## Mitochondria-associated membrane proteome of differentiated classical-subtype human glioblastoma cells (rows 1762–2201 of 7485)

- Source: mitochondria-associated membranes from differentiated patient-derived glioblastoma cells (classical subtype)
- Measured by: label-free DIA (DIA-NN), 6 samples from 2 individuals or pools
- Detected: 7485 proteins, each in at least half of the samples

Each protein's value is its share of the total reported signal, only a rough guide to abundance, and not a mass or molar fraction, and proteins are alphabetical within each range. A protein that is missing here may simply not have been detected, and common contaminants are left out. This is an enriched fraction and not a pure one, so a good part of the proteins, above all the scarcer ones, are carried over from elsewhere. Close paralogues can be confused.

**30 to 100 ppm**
- ABCB6 [usual location: cell membrane and mitochondrion]
- ABCB8 [usual location: mitochondrion]
- ABCC3 [usual location: basolateral cell membrane and basal cell membrane]
- ACIN1 [usual location: nucleus and nucleoplasm]
- ACP2 [usual location: lysosome]
- ACSL1 [usual location: mitochondrion and peroxisome]
- ADPGK [usual location: secreted]
- AGPAT1 [usual location: endoplasmic reticulum]
- AIMP1 [usual location: nucleus and cytoplasm]
- ALDH2 [usual location: mitochondrion]
- ALDH6A1 [usual location: mitochondrion]
- ANK3 [usual location: cytoplasm and cytoskeleton]
- ANO10 [usual location: cell membrane]
- ANTXR1 [usual location: cell membrane and cell projection]
- ANXA11 [usual location: cytoplasm and melanosome]
- AP1B1 [usual location: Golgi and cytoplasmic vesicle]
- APEH [usual location: cytoplasm]
- ARCN1 [usual location: cytoplasm and Golgi]
- ARF4 [usual location: Golgi and membrane]
- ARF5 [usual location: Golgi and cytoplasm]
- ARFRP1 [usual location: Golgi]
- ARID1A [usual location: nucleus]
- ARMC1 [usual location: cytoplasm and mitochondrion]
- ASAH1 [usual location: lysosome and secreted]
- ATP6V1D [usual location: membrane and cytoplasmic vesicle]
- ATP6V1E1 [usual location: apical cell membrane and cytoplasmic vesicle]
- ATP9A [usual location: early endosome membrane and recycling endosome membrane]
- B3GLCT [usual location: endoplasmic reticulum]
- B4GALT7 [usual location: Golgi]
- B4GAT1 [usual location: Golgi]
- BAG3 [usual location: nucleus and cytoplasm]
- BCAM [usual location: cell membrane]
- BCL2L13 [usual location: mitochondrion and nucleus]
- BET1L [usual location: Golgi]
- BPHL [usual location: mitochondrion]
- BRD4 [usual location: nucleus and chromosome]
- BRI3BP [usual location: mitochondrion]
- BRIX1 [usual location: nucleus and nucleolus]
- BTAF1 [usual location: nucleus]
- BTN2A1 [usual location: membrane]
- CACYBP [usual location: nucleus and cytoplasm]
- CAMK2G [usual location: sarcoplasmic reticulum membrane]
- CANT1 [usual location: endoplasmic reticulum and Golgi]
- CC2D1B [usual location: nucleus]
- CCDC86 [usual location: nucleus and chromosome]
- CCN1 [usual location: secreted]
- CD58 [usual location: cell membrane]
- CDC42BPB [usual location: cytoplasm and cell membrane]
- CDIPT [usual location: endoplasmic reticulum and cell membrane]
- CDS2 [usual location: endoplasmic reticulum]
- CEND1 [usual location: membrane]
- CENPB [usual location: nucleus and chromosome]
- CENPF [usual location: cytoplasm and perinuclear region]
- CEPT1 [usual location: endoplasmic reticulum and nucleus]
- CERS5 [usual location: endoplasmic reticulum]
- CHST14 [usual location: Golgi]
- CLASP1 [usual location: cytoplasm and cytoskeleton]
- CNNM3 [usual location: cell membrane]
- CNNM4 [usual location: cell membrane]
- CNPY4 [usual location: secreted]
- COPG2 [usual location: cytoplasm and cytosol]
- COPS2 [usual location: cytoplasm and nucleus]
- COQ6 [usual location: mitochondrion and Golgi]
- COQ7 [usual location: mitochondrion and nucleus]
- COQ8B [usual location: mitochondrion and cytoplasm]
- COX14 [usual location: mitochondrion]
- COX18 [usual location: mitochondrion]
- COX7A2 [usual location: mitochondrion]
- CPSF2 [usual location: nucleus]
- CPSF6 [usual location: nucleus and nucleoplasm]
- CREB3L1 [usual location: endoplasmic reticulum and nucleus]
- CREBBP [usual location: cytoplasm and nucleus]
- CRELD1 [usual location: membrane]
- CROT [usual location: peroxisome]
- CSDE1 [usual location: cytoplasm and stress granule]
- CSTF1 [usual location: nucleus]
- CTNNAL1 [usual location: cytoplasm and cytoskeleton]
- CTNND2 [usual location: nucleus and cell junction]
- CTSC [usual location: lysosome]
- CWC22 [usual location: nucleus]
- CYBC1 [usual location: endoplasmic reticulum]
- CYRIB [usual location: membrane and mitochondrion]
- DAPK3 [usual location: nucleus and pml body]
- DCAKD
- DCN [usual location: secreted and extracellular space]
- DCXR [usual location: membrane]
- DDR2 [usual location: cell membrane]
- DDX18 [usual location: nucleus and nucleolus]
- DDX23 [usual location: nucleus and chromosome]
- DDX46 [usual location: nucleus and cajal body]
- DERPC [usual location: nucleus]
- DHODH [usual location: mitochondrion]
- DIAPH3 [usual location: cytoplasm and nucleus]
- DNAJA2 [usual location: membrane]
- DNAJB4 [usual location: cytoplasm and cell membrane]
- DNAJC19 [usual location: mitochondrion]
- DNAJC8 [usual location: nucleus]
- DPAGT1 [usual location: endoplasmic reticulum]
- DSTN
- DTNA [usual location: cytoplasm and synapse]
- DYNC1LI2 [usual location: cytoplasm and cytoskeleton]
- EBNA1BP2 [usual location: nucleus and nucleolus]
- EFHD2 [usual location: membrane raft]
- EFR3A [usual location: cell membrane and cytoplasm]
- EHD4 [usual location: early endosome membrane and recycling endosome membrane]
- EIF2S1 [usual location: cytoplasm and stress granule]
- EIF3C [usual location: cytoplasm]
- EIF3E [usual location: cytoplasm and nucleus]
- EIF3F [usual location: cytoplasm]
- EIF4E [usual location: cytoplasm and p-body]
- EIF4G3
- EIF5B [usual location: cytoplasm]
- ELMO2 [usual location: cytoplasm and cytosol]
- EMC4 [usual location: endoplasmic reticulum]
- ENG [usual location: cell membrane]
- ENPP1 [usual location: cell membrane and basolateral cell membrane]
- EPB41L3 [usual location: cytoplasm and cytoskeleton]
- EPB41L5 [usual location: cytoplasm and cell junction]
- EPHA3 [usual location: cell membrane and secreted]
- EPHB4 [usual location: cell membrane]
- EPN1 [usual location: cytoplasm and cell membrane]
- EPS15L1 [usual location: cell membrane and nucleus]
- EPS8 [usual location: cytoplasm and cell cortex]
- ERAL1 [usual location: mitochondrion]
- ERC1 [usual location: cytoplasm and cytoskeleton]
- EXOC2 [usual location: midbody and midbody ring]
- EXOC5 [usual location: cytoplasm and midbody]
- EXOC7 [usual location: cytoplasm and cytosol]
- F11R [usual location: cell junction and tight junction]
- FAHD1 [usual location: mitochondrion and cytoplasm]
- FAM120A [usual location: cytoplasm and cell membrane]
- FAM234A [usual location: membrane]
- FANCI [usual location: nucleus and cytoplasm]
- FARSA [usual location: cytoplasm]
- FAS [usual location: cell membrane and membrane raft]
- FHL2 [usual location: cytoplasm and nucleus]
- FILIP1L [usual location: cytoplasm and membrane]
- FKBP11 [usual location: membrane]
- FLII [usual location: nucleus and cytoplasm]
- FOSL2 [usual location: nucleus]
- FOXK1 [usual location: nucleus and cytoplasm]
- FOXRED1 [usual location: mitochondrion]
- FRMD3 [usual location: membrane]
- FRMD5 [usual location: membrane and cell junction]
- FRYL
- GALNS [usual location: lysosome]
- GALNT5 [usual location: Golgi]
- GAPVD1 [usual location: membrane and endosome]
- GATAD2A [usual location: nucleus and chromosome]
- GCC2 [usual location: cytoplasm and Golgi]
- GCDH [usual location: mitochondrion]
- GDAP2
- GIPC1 [usual location: cytoplasm and membrane]
- GLT8D1 [usual location: membrane]
- GLYR1 [usual location: nucleus and chromosome]
- GNB4
- GNG5 [usual location: cell membrane]
- GPAT4 [usual location: endoplasmic reticulum]
- GPI [usual location: cytoplasm and secreted]
- GPRC5A [usual location: cell membrane and cytoplasmic vesicle membrane]
- GPRIN1 [usual location: cell membrane and cell projection]
- GRAMD1A [usual location: endoplasmic reticulum and cell membrane]
- GRHPR
- GSTP1 [usual location: cytoplasm and mitochondrion]
- GTF3C3 [usual location: nucleus]
- GTF3C4 [usual location: nucleus]
- GULP1 [usual location: cytoplasm]
- HACD2 [usual location: endoplasmic reticulum]
- HAX1 [usual location: mitochondrion and endoplasmic reticulum]
- HDGF [usual location: nucleus and cytoplasm]
- HEATR1 [usual location: nucleus and nucleolus]
- HIP1R [usual location: cytoplasm and perinuclear region]
- HLA-G [usual location: cell membrane and endoplasmic reticulum]
- HMGA1 [usual location: nucleus and chromosome]
- HMGCL [usual location: mitochondrion and peroxisome]
- HMOX1 [usual location: endoplasmic reticulum]
- HSDL1 [usual location: mitochondrion]
- HTRA1 [usual location: cell membrane and secreted]
- ICMT [usual location: endoplasmic reticulum]
- IFITM3 [usual location: cell membrane and late endosome membrane]
- IGF1R [usual location: cell membrane]
- IL6ST [usual location: cell membrane and secreted]
- ILKAP [usual location: cytoplasm]
- INPP5K [usual location: endoplasmic reticulum and cytoplasm]
- IQGAP3
- ISOC2 [usual location: cytoplasm and nucleus]
- IST1 [usual location: cytoplasmic vesicle and cytoplasm]
- ITPR2 [usual location: endoplasmic reticulum and cytoplasmic vesicle]
- ITSN2 [usual location: cytoplasm]
- JPH2 [usual location: cell membrane and sarcoplasmic reticulum membrane]
- JUND [usual location: nucleus]
- KARS1 [usual location: cytoplasm and cytosol]
- KDM5C [usual location: nucleus]
- KDSR [usual location: endoplasmic reticulum]
- KIFC1 [usual location: nucleus and cytoplasm]
- KPNA6
- KRAS [usual location: cell membrane and endomembrane system]
- LAMB2 [usual location: secreted and extracellular space]
- LARS1 [usual location: cytoplasm]
- LLGL1 [usual location: early endosome membrane and Golgi]
- LMAN2L [usual location: endoplasmic reticulum and Golgi]
- LOXL4 [usual location: secreted and extracellular space]
- LPGAT1 [usual location: endoplasmic reticulum]
- LRRC8D [usual location: cell membrane and endoplasmic reticulum]
- LRRC8E [usual location: cell membrane and endoplasmic reticulum]
- LYRM7 [usual location: mitochondrion]
- MACROD1 [usual location: nucleus]
- MAGOHB [usual location: nucleus]
- MARS1 [usual location: cytoplasm and cytosol]
- MAT2A
- MBD2 [usual location: nucleus and chromosome]
- MCM5 [usual location: nucleus and chromosome]
- MDH1 [usual location: cytoplasm and cytosol]
- MDN1 [usual location: nucleus and nucleolus]
- MECP2 [usual location: nucleus]
- MECR [usual location: mitochondrion and cytoplasm]
- MEN1 [usual location: nucleus]
- MFAP1 [usual location: nucleus]
- MFN1 [usual location: mitochondrion and cytoplasm]
- MIA2 [usual location: endoplasmic reticulum]
- MICAL2 [usual location: nucleus and cytoplasm]
- MICALL1 [usual location: recycling endosome membrane and late endosome membrane]
- MICOS10 [usual location: mitochondrion]
- MINPP1 [usual location: endoplasmic reticulum and secreted]
- MLLT1 [usual location: nucleus]
- MMAB [usual location: mitochondrion]
- MOSPD2 [usual location: endoplasmic reticulum]
- MRPL1 [usual location: mitochondrion]
- MRPL10 [usual location: mitochondrion]
- MRPL13 [usual location: mitochondrion]
- MRPL37 [usual location: mitochondrion]
- MRPL38 [usual location: mitochondrion]
- MRPL39 [usual location: mitochondrion]
- MRPL43 [usual location: mitochondrion]
- MRPL44 [usual location: mitochondrion]
- MRPS11 [usual location: mitochondrion]
- MRPS12 [usual location: mitochondrion]
- MRPS17 [usual location: mitochondrion]
- MRPS18B [usual location: mitochondrion]
- MRPS2 [usual location: mitochondrion]
- MRPS30 [usual location: mitochondrion]
- MRPS35 [usual location: mitochondrion]
- MSH3
- MSMO1 [usual location: endoplasmic reticulum]
- MT-ND5 [usual location: mitochondrion]
- MTFR1L [usual location: mitochondrion]
- MXRA7 [usual location: membrane]
- MYEF2 [usual location: nucleus]
- MYO6 [usual location: Golgi and nucleus]
- NACA [usual location: cytoplasm and nucleus]
- NAPG [usual location: membrane and Golgi]
- NAV1 [usual location: cytoplasm and cytoskeleton]
- NCAPG [usual location: nucleus and cytoplasm]
- NCOA5 [usual location: nucleus]
- NDUFAF2 [usual location: mitochondrion]
- NDUFAF3 [usual location: nucleus and mitochondrion]
- NDUFB4 [usual location: mitochondrion]
- NDUFB7 [usual location: mitochondrion]
- NDUFB9 [usual location: mitochondrion]
- NDUFS4 [usual location: mitochondrion]
- NDUFS8 [usual location: mitochondrion]
- NEMP1 [usual location: nucleus]
- NFIX [usual location: nucleus]
- NFU1 [usual location: mitochondrion and cytoplasm]
- NHERF2 [usual location: endomembrane system and nucleus]
- NHP2 [usual location: nucleus and nucleolus]
- NIPSNAP3A [usual location: cytoplasm and cytosol]
- NOC3L [usual location: nucleus and nucleolus]
- NOL11 [usual location: nucleus and nucleolus]
- NOTCH2 [usual location: cell membrane and nucleus]
- NSD2 [usual location: nucleus and chromosome]
- NT5DC3
- NUMB [usual location: cell membrane and endosome membrane]
- NUP188 [usual location: nucleus and nuclear pore complex]
- NUP214 [usual location: nucleus and nuclear pore complex]
- NUP37 [usual location: chromosome and centromere]
- OCC1
- ODR4 [usual location: membrane]
- OGFOD3 [usual location: membrane]
- OPA3 [usual location: mitochondrion]
- ORC4 [usual location: nucleus]
- OSBP [usual location: cytoplasm and cytosol]
- OSBPL3 [usual location: endoplasmic reticulum and cytoplasm]
- OSBPL5 [usual location: endoplasmic reticulum]
- P3H3 [usual location: endoplasmic reticulum]
- PCMT1 [usual location: cytoplasm and cytosol]
- PCYOX1L [usual location: secreted]
- PDAP1
- PDLIM5 [usual location: postsynaptic density and presynapse]
- PECR [usual location: peroxisome]
- PGAM1
- PHF6 [usual location: nucleus and nucleolus]
- PHLDA3 [usual location: cytoplasm and membrane]
- PIEZO1 [usual location: endoplasmic reticulum and cell membrane]
- PLCD3 [usual location: membrane and cytoplasm]
- PLD2 [usual location: cell membrane]
- PLD3 [usual location: endoplasmic reticulum and lysosome]
- PLEKHA7 [usual location: cell junction and adherens junction]
- PNPLA8 [usual location: endoplasmic reticulum and mitochondrion]
- POFUT2 [usual location: endoplasmic reticulum and Golgi]
- POLR1A [usual location: nucleus and nucleolus]
- POMGNT1 [usual location: Golgi]
- PPHLN1 [usual location: nucleus and cytoplasm]
- PPT1 [usual location: lysosome and secreted]
- PRC1 [usual location: nucleus and cytoplasm]
- PRDX2 [usual location: cytoplasm]
- PRKAR1A [usual location: cell membrane]
- PRKCA [usual location: cytoplasm and cell membrane]
- PRPF40A [usual location: nucleus]
- PRPF6 [usual location: nucleus and nucleoplasm]
- PSMA3 [usual location: cytoplasm and nucleus]
- PSMD11 [usual location: nucleus and cytoplasm]
- PSMD2
- PSMD6
- PTPRF [usual location: membrane]
- PTPRZ1 [usual location: cell membrane and secreted]
- PURA [usual location: nucleus]
- QARS1 [usual location: cytoplasm and cytosol]
- RAB23 [usual location: cell membrane and cytoplasm]
- RAB27A [usual location: membrane and melanosome]
- RABAC1 [usual location: cell membrane and cytoplasm]
- RANBP6 [usual location: cytoplasm and nucleus]
- RAP2B [usual location: recycling endosome membrane]
- RBBP5 [usual location: nucleus]
- RBM12 [usual location: nucleus]
- RBM25 [usual location: nucleus and cytoplasm]
- RBM28 [usual location: nucleus and nucleolus]
- RDH13 [usual location: mitochondrion]
- RELA [usual location: nucleus and cytoplasm]
- RETREG2 [usual location: endoplasmic reticulum]
- RFC2 [usual location: nucleus]
- RHBDD2 [usual location: Golgi]
- RIF1 [usual location: nucleus and chromosome]
- RMDN1 [usual location: cytoplasm and cytoskeleton]
- RNF167 [usual location: lysosome and endosome membrane]
- RNF213 [usual location: cytoplasm and cytosol]
- RPL37 [usual location: cytoplasm]
- RPS15 [usual location: cytoplasm]
- RPS27L
- RPS28 [usual location: cytoplasm and cytosol]
- RRP12 [usual location: nucleus and nucleolus]
- RRP9 [usual location: nucleus and nucleolus]
- RTRAF [usual location: nucleus and cytoplasm]
- SAMD8 [usual location: endoplasmic reticulum]
- SARM1 [usual location: cytoplasm and cell projection]
- SARS2 [usual location: mitochondrion]
- SCO2 [usual location: mitochondrion]
- SEC13 [usual location: cytoplasmic vesicle and copii-coated vesicle membrane]
- SEC24B [usual location: cytoplasmic vesicle and copii-coated vesicle membrane]
- SEH1L [usual location: chromosome and centromere]
- SEMA3C [usual location: secreted]
- SEPTIN6 [usual location: cytoplasm and cytoskeleton]
- SERINC1 [usual location: endoplasmic reticulum]
- SIGMAR1 [usual location: nucleus and cytoplasmic vesicle]
- SIRT3 [usual location: mitochondrion]
- SLC2A3 [usual location: cell membrane and perikaryon]
- SLC30A1 [usual location: cell membrane and basolateral cell membrane]
- SLC30A5 [usual location: Golgi and cytoplasmic vesicle]
- SLC30A6 [usual location: Golgi]
- SLC30A9 [usual location: mitochondrion and nucleus]
- SLFN5
- SMARCA2 [usual location: nucleus]
- SMARCC1 [usual location: nucleus and cytoplasm]
- SMC5 [usual location: nucleus and chromosome]
- SMPD1 [usual location: lysosome and lipid droplet]
- SNRNP40 [usual location: nucleus]
- SNRPB2 [usual location: nucleus]
- SNRPD3 [usual location: cytoplasm and cytosol]
- SNX19 [usual location: early endosome membrane and cytoplasmic vesicle membrane]
- SNX9 [usual location: cytoplasmic vesicle membrane and cell membrane]
- SON [usual location: nucleus]
- SRP68 [usual location: cytoplasm and nucleus]
- SRP72 [usual location: cytoplasm and endoplasmic reticulum]
- SRP9 [usual location: cytoplasm]
- SRPK2 [usual location: cytoplasm and nucleus]
- STAG1 [usual location: nucleus and chromosome]
- STIP1 [usual location: cytoplasm and nucleus]
- STRN [usual location: cytoplasm and membrane]
- STX6 [usual location: Golgi and recycling endosome membrane]
- SUGP2 [usual location: nucleus]
- SULF2 [usual location: endoplasmic reticulum and Golgi]
- SUPV3L1 [usual location: nucleus and mitochondrion]
- SURF1 [usual location: mitochondrion]
- SYNE2 [usual location: nucleus and sarcoplasmic reticulum membrane]
- SYNGR2 [usual location: cytoplasmic vesicle membrane and cytoplasmic vesicle]
- SYNPO [usual location: cytoplasm and cytoskeleton]
- TAF6 [usual location: nucleus]
- TAOK1 [usual location: cytoplasm]
- TAPT1 [usual location: cytoplasm and cytoskeleton]
- TGFB1 [usual location: secreted and extracellular space]
- TGFB1I1 [usual location: cell junction and focal adhesion]
- THOC1 [usual location: nucleus and nucleoplasm]
- THYN1 [usual location: nucleus]
- TIMMDC1 [usual location: mitochondrion]
- TLN2 [usual location: cytoplasm and cell junction]
- TMCO3 [usual location: membrane]
- TMEM209 [usual location: membrane and nucleus]
- TMEM230 [usual location: membrane and Golgi]
- TMEM237 [usual location: membrane and cell projection]
- TMEM259 [usual location: endoplasmic reticulum]
- TMT1B [usual location: endoplasmic reticulum and lipid droplet]
- TPD52L2
- TRIP12 [usual location: nucleus and nucleoplasm]
- TTYH3 [usual location: cell membrane]
- TWF1 [usual location: cytoplasm and cytoskeleton]
- TXLNA
- TXNRD2 [usual location: mitochondrion]
- U2SURP [usual location: nucleus]
- UBAP2L [usual location: nucleus and chromosome]
- UBQLN1 [usual location: cytoplasm and nucleus]
- UCK2
- UNC45A [usual location: cytoplasm and perinuclear region]
- USO1 [usual location: cytoplasm and cytosol]
- USP6NL [usual location: Golgi and cytoplasmic vesicle]
- USP7 [usual location: nucleus and cytoplasm]
- UTP15 [usual location: nucleus and nucleolus]
- UTP18 [usual location: nucleus and nucleolus]
- VAMP5 [usual location: cell membrane and endomembrane system]
- VCAM1 [usual location: cell membrane and secreted]
- VMA12 [usual location: cytoplasmic vesicle and copi-coated vesicle membrane]
- VPS11 [usual location: endosome and late endosome membrane]
- VPS33A [usual location: cytoplasmic vesicle and late endosome membrane]
- VPS35 [usual location: cytoplasm and membrane]
- VPS39 [usual location: cytoplasm and lysosome]
- VPS52 [usual location: Golgi and endosome membrane]
- VRK1 [usual location: nucleus and cytoplasm]
- WDFY1 [usual location: early endosome]
- WDR18 [usual location: nucleus and nucleolus]
- WDR43 [usual location: nucleus and nucleolus]
- XIRP1 [usual location: cell junction and adherens junction]
- XRCC1 [usual location: nucleus and chromosome]
- XRN2 [usual location: nucleus and nucleolus]
- YIPF4 [usual location: Golgi]
- YIPF6 [usual location: Golgi]
- YLPM1 [usual location: nucleus]
- YWHAH
- ZC3H15 [usual location: cytoplasm and nucleus]
- ZNF512 [usual location: nucleus]
- ZW10 [usual location: cytoplasm and endoplasmic reticulum]
- ZYX [usual location: cytoplasm and cytoskeleton]